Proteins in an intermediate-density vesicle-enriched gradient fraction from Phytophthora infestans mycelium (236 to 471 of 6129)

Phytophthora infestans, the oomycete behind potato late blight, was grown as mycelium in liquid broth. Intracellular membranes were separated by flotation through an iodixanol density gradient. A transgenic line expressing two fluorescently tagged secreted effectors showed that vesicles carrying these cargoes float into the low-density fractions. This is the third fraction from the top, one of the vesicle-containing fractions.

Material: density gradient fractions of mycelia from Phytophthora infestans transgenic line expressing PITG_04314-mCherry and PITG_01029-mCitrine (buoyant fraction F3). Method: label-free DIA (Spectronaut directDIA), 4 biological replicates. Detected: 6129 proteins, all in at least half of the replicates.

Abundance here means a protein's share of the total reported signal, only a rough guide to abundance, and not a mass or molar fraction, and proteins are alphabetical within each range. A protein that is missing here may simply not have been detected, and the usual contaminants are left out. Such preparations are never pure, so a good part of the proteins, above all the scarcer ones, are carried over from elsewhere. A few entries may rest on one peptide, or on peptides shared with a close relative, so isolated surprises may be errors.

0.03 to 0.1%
gene	protein
PITG_00089	GTP-binding protein SAR1
PITG_00132	phosphoglycerate kinase
PITG_00156	beta-tubulin
PITG_00179	40S ribosomal protein S12, putative
PITG_00266	40S ribosomal protein S10
PITG_00380	sphingosine-1-phosphate lyase, putative
PITG_00453	lipoamide acyltransferase component of branched-chain alpha-keto acid dehydrogenase complex, putative
PITG_00471	pyridoxal biosynthesis lyase pdxS
PITG_00482	conserved hypothetical protein
PITG_00492	cytochrome c peroxidase, mitochondrial precursor
PITG_00503	Rab32 family GTPase, putative
PITG_00566	uroporphyrinogen decarboxylase, putative
PITG_00682	carbonic anhydrase, putative
PITG_00804	T-complex protein 1 subunit delta
PITG_00841	conserved hypothetical protein
PITG_00850	thioredoxin-dependent peroxide reductase, putative
PITG_00921	phospholipase D, Pi-PLD-like-1
PITG_01042	60S ribosomal protein L22, putative
PITG_01043	3-phosphoinositide-dependent protein kinase, putative
PITG_01072	5-methlytetrahydropteroyltriglutamate- homocysteine methyltransferease
PITG_01139	conserved hypothetical protein
PITG_01349	Type II (General) Secretory Pathway (IISP) Family
PITG_01580	conserved hypothetical protein
PITG_01599	coronin-like protein, putative
PITG_01626	Drug/Metabolite Transporter (DMT) Superfamily
PITG_01700	inositol-3-phosphate synthase, putative
PITG_01702	conserved hypothetical protein
PITG_01752	transketolase
PITG_01833	60S ribosomal protein L13, putative
PITG_01913	dihydroorotate dehydrogenase, mitochondrial precursor
PITG_02022	clathrin heavy chain
PITG_02049	citrate synthase, mitochondrial precursor
PITG_02283	conserved hypothetical protein
PITG_02347	conserved hypothetical protein
PITG_02416	conserved hypothetical protein
PITG_02532	Ca2 :Cation Antiporter (CaCA) Family
PITG_02533	conserved hypothetical protein
PITG_02787	conserved hypothetical protein
PITG_02948	conserved hypothetical protein
PITG_03020	cysteine protease family C01A, putative
PITG_03032	conserved hypothetical protein
PITG_03033	conserved hypothetical protein
PITG_03112	importin-like protein
PITG_03148	Rab7 family GTPase, putative
PITG_03239	60S ribosomal protein L27
PITG_03342	sorting and assembly machinery component 50
PITG_03376	endomembrane protein 70-like protein, putative
PITG_03551	histone H3
PITG_03552	histone H4
PITG_03632	H - or Na -translocating F-type, V-type and A-type ATPase (F-ATPase) Superfamily
PITG_03639	cellulose binding elicitor lectin (CBEL), putative
PITG_03644	Rab8 family GTPase, putative
PITG_03651	phospholipase D, Pi-PXPH-PLD
PITG_03873	rab GDP dissociation inhibitor alpha
PITG_03936	ras protein let-60
PITG_04078	Rab5 family GTPase, putative
PITG_04333	3-oxo-5-alpha-steroid 4-dehydrogenase, putative
PITG_04522	peptidyl-prolyl cis-trans isomerase
PITG_04658	methylcrotonoyl-CoA carboxylase subunit alpha, putative
PITG_04824	conserved hypothetical protein
PITG_04906	glutaredoxin
PITG_05117	glycine amidinotransferase, mitochondrial precursor
PITG_05264	10 kDa chaperonin
PITG_05360	conserved hypothetical protein
PITG_05367	translational activator GCN1, putative
PITG_05462	aldehyde dehydrogenase family 7 member A1
PITG_05501	Non-selective Cation Channel-2 (NSCC2) Family
PITG_05551	ribose-phosphate pyrophosphokinase, putative
PITG_05561	conserved hypothetical protein
PITG_05583	glutathione S-transferase, putative
PITG_05631	myosin-like protein
PITG_05636	transaldolase
PITG_06015	glucokinase, putative
PITG_06108	dihydrolipoyllysine-residue acetyltransferase component of pyruvate dehydrogenase complex, putative
PITG_06131	conserved hypothetical protein
PITG_06237	60S ribosomal protein L8, putative
PITG_06263	H/ACA ribonucleoprotein complex subunit 4
PITG_06322	myosin-like protein
PITG_06323	endomembrane protein 70-like protein, putative
PITG_06358	callose synthase, putative
PITG_06423	conserved hypothetical protein
PITG_06427	serine hydroxymethyltransferase, mitochondrial precursor
PITG_06430	conserved hypothetical protein
PITG_06450	myosin-like protein
PITG_06482	eukaryotic translation initiation factor 3 subunit, putative
PITG_06741	conserved hypothetical protein
PITG_06852	ATP-binding Cassette (ABC) Superfamily
PITG_06889	peptidase, putative
PITG_07162	sideroflexin-1-like protein
PITG_07328	manganese superoxide dismutase
PITG_07455	P-type ATPase (P-ATPase) Superfamily
PITG_07843	protein disulfide-isomerase, putative
PITG_07860	NADH ubiquinone oxidoreductase subunit, putative
PITG_07972	conserved hypothetical protein
PITG_08001	glucosylceramidase, putative
PITG_08002	glucosylceramidase, putative
PITG_08111	oxidoreductase htatip2-like protein
PITG_08306	myosin-like protein
PITG_08346	carbohydrate-binding protein, putative
PITG_08425	endothelin-converting enzyme 1, metalloprotease family M13, putative
PITG_08445	cystathionine gamma-lyase
PITG_08565	conserved hypothetical protein
PITG_08579	isoleucyl-tRNA synthetase
PITG_08591	actin-depolymerizing factor, putative
PITG_08600	vesicle-fusing ATPase, putative
PITG_08703	conserved hypothetical protein
PITG_08881	succinyl-CoA ligase beta-chain, mitochondrial precursor
PITG_09304	conserved hypothetical protein
PITG_09367	sterol 3-beta-glucosyltransferase, putative
PITG_09400	pyruvate kinase
PITG_09438	conserved hypothetical protein
PITG_09441	Mitochondrial Protein Translocase (MPT) Family
PITG_09472	conserved hypothetical protein
PITG_09540	60S ribosomal protein L19-1
PITG_09553	conserved hypothetical protein
PITG_09556	guanine nucleotide-binding protein subunit beta-2-like protein
PITG_09596	nucleoside diphosphate kinase B
PITG_09796	V-type proton ATPase subunit E, putative
PITG_09872	cell 5A endo-1,4-betaglucanase
PITG_09955	acyl-CoA dehydrogenase family member 9, mitochondrial precursor
PITG_09963	cellulose synthase catalytic subunit, putative
PITG_09964	cellulose synthase 2
PITG_10063	omega-3 fatty acid desaturase, endoplasmic reticulum, putative
PITG_10142	conserved hypothetical protein
PITG_10169	26S protease regulatory subunit 7
PITG_10198	adenosylhomocysteinase
PITG_10263	60S ribosomal protein L37a, putative
PITG_10324	atlastin-like protein
PITG_10369	Mitochondrial Protein Translocase (MPT) Family
PITG_10461	conserved hypothetical protein
PITG_10813	endoplasmic reticulum metallopeptidase, putative
PITG_10827	nuclease, putative
PITG_10878	conserved hypothetical protein
PITG_10922	fatty acid synthase subunit alpha, putative
PITG_10951	succinate dehydrogenase iron-sulfur protein, mitochondrial precursor
PITG_10971	protein kinase, putative
PITG_11047	T-complex protein 1 subunit eta
PITG_11069	villin-like protein
PITG_11071	conserved hypothetical protein
PITG_11110	eukaryotic translation initiation factor 2 subunit 3
PITG_11116	NAD-specific glutamate dehydrogenase, putative
PITG_11152	conserved hypothetical protein
PITG_11225	P-type ATPase (P-ATPase) Superfamily
PITG_11329	Annexin (Annexin) Family
PITG_11450	conserved hypothetical protein
PITG_11704	lectin, putative
PITG_11729	conserved hypothetical protein
PITG_11767	phosphoacetylglucosamine mutase, putative
PITG_11929	dihydrolipoyllysine-residue acetyltransferase component of pyruvate dehydrogenase complex, putative
PITG_12049	conserved hypothetical protein
PITG_12161	delta-1-pyrroline-5-carboxylate synthetase
PITG_12427	conserved hypothetical protein
PITG_12483	eukaryotic translation initiation factor 3, putative
PITG_12504	Mitochondrial Carrier (MC) Family
PITG_12517	CAAX prenyl protease 1
PITG_12562	elicitin-like protein
PITG_12684	
PITG_12727	cysteine synthase
PITG_12864	asparaginyl-tRNA synthetase
PITG_12882	electron transfer flavoprotein subunit alpha, mitochondrial precursor
PITG_12948	conserved hypothetical protein
PITG_12990	glutathione transferase, theta class
PITG_13003	glucose transporter, putative
PITG_13005	solute carrier family 2, facilitated glucose transporter, putative
PITG_13007	conserved hypothetical protein
PITG_13122	ATP-binding Cassette (ABC) Superfamily
PITG_13250	Mitochondrial Protein Translocase (MPT) Family
PITG_13370	conserved hypothetical protein
PITG_13387	conserved hypothetical protein
PITG_13405	conserved hypothetical protein
PITG_13600	eukaryotic translation initiation factor 3 subunit, putative
PITG_13676	conserved hypothetical protein
PITG_13681	40S ribosomal protein S26, putative
PITG_13683	NADH dehydrogenase flavoprotein 2, mitochondrial precursor
PITG_13737	protoplast secreted protein 2 precursor
PITG_13749	2,3-bisphosphoglycerate-dependent phosphoglycerate mutase
PITG_13809	Rab18 family GTPase, putative
PITG_14612	NADH dehydrogenase iron-sulfur protein 8, mitochondrial precursor
PITG_14696	serine hydroxymethyltransferase 1, mitochondrial precursor
PITG_14727	callose synthase, putative
PITG_14818	guanylate-binding protein, putative
PITG_15149	conserved hypothetical protein
PITG_15449	branched-chain-amino-acid aminotransferase
PITG_15525	Rab21/Rab5 family GTPase, putative
PITG_15553	inorganic pyrophosphatase, putative
PITG_15626	superoxide dismutase 2
PITG_15735	protein kinase, putative
PITG_15761	conserved hypothetical protein
PITG_15850	glycine dehydrogenase, mitochondrial precursor
PITG_15892	calcium/calmodulin dependent protein kinase, putative
PITG_16008	40S ribosomal protein S27-like protein
PITG_16047	triosephosphate isomerase/glyceraldehyde-3-phosphate dehydrogenase, putative
PITG_16058	conserved hypothetical protein
PITG_16366	conserved hypothetical protein
PITG_16670	conserved hypothetical protein
PITG_16757	40S ribosomal protein S15a
PITG_17033	Annexin (Annexin) Family
PITG_17035	conserved hypothetical protein
PITG_17045	mannitol dehydrogenase, putative
PITG_17123	T-complex protein 1 subunit gamma
PITG_17133	6,7-dimethyl-8-ribityllumazine synthase
PITG_17257	carbohydrate esterase, putative
PITG_17406	enoyl-CoA hydratase, mitochondrial precursor
PITG_17512	calcium/calmodulin-dependent protein kinase, putative
PITG_17593	conserved hypothetical protein
PITG_17637	Type II (General) Secretory Pathway (IISP) Family
PITG_17747	H - or Na -translocating F-type, V-type and A-type ATPase (F-ATPase) Superfamily
PITG_18025	fatty acid synthase subunit alpha, putative
PITG_18067	RAC family serine/threonine-protein kinase
PITG_18305	conserved hypothetical protein
PITG_18312	conserved hypothetical protein
PITG_18706	acetyl-CoA carboxylase, putative
PITG_18707	glycerol-3-phosphate O-acyltransferase, putative
PITG_19008	nascent polypeptide-associated complex subunit alpha-like protein, putative
PITG_19023	NADH-cytochrome b5 reductase, putative
PITG_19063	hypothetical protein
PITG_19096	phospho-2-dehydro-3-deoxyheptonate aldolase
PITG_19129	ATP-dependent RNA helicase eIF4A, putative
PITG_19178	13 kDa ribonucleoprotein-associated protein
PITG_19281	ATP-binding cassette sub-family E member 1
PITG_19871	cell division control protein 48
PITG_20081	conserved hypothetical protein
PITG_20102	conserved hypothetical protein
PITG_20139	Resistance-Nodulation-Cell Division (RND) Superfamily
PITG_20193	Rab5 family GTPase, putative
PITG_20288	conserved hypothetical protein
PITG_20386	eukaryotic translation initiation factor 5B
PITG_21182	apoptosis-inducing factor 1, putative
PITG_21187	myoferlin-like protein
PITG_21393	eukaryotic translation initiation factor 3 subunit A, putative
PITG_21602	pro-apoptotic serine protease nma111-like protein
PITG_21827	Rab11 family GTPase, putative
PITG_22135	60S ribosomal protein L10a-1
PITG_22391	sodium transport ATPase, putative
transcript=PITG_01029-mCitrine	
transcript=PITG_04314-mCherry	